Title: Sus scrofa Na(+)/H(+) exchange regulatory cofactor NHE-RF (NHERF1)

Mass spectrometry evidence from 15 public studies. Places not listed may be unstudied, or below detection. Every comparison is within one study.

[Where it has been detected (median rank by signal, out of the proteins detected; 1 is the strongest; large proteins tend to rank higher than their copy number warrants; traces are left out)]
  anterior pituitary cells; rank 700 of 6400 (1 study)
  cerebral cortex; rank 690 of 4600 (1 study)
  jejunum; rank 410 of 1300 (1 study)
  airway leukocytes; rank 660 of 2400 (1 study)
  caudate nucleus; rank 1000 of 5100 (1 study)
  lung; rank 1000 of 4200 (2 studies, 860 to 1200)
  liver; rank 800 of 1900 (1 study)
  fermented sausage (Sus scrofa with Lactococcus lactis); rank 850 of 1900 (1 study)
  jejunum (Sus scrofa domesticus with Porcine epidemic diarrhea virus); rank 850 of 1300 (1 study)
  pancreas; rank 1900 of 6000 (1 study)
  granulosa cells; rank 1800 of 3100 (1 study)
  pituitary gland; rank 4000 of 6400 (1 study)

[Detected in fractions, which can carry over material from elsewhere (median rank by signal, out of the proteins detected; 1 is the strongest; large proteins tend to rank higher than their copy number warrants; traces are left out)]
  seminal plasma, extracellular vesicles; rank 25 of 1500 (2 studies, 15 to 35)
  oviductal fluid, extracellular vesicles; rank 30 of 180 (1 study)
  gastric parietal cells, tubulovesicles; rank 400 of 2400 (1 study)
  gastric parietal cells, stimulation-associated vesicles; rank 400 of 2400 (1 study)

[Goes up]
  Duchenne muscular dystrophy model (DMD exon 52 deletion) vs wild type, in skeletal muscle (tibialis cranialis) of 3.5-month-old pigs: 2x (n=3)

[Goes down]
  PEDV infection vs uninfected control, in jejunum of 7-day-old piglets: 3.4x (n=7)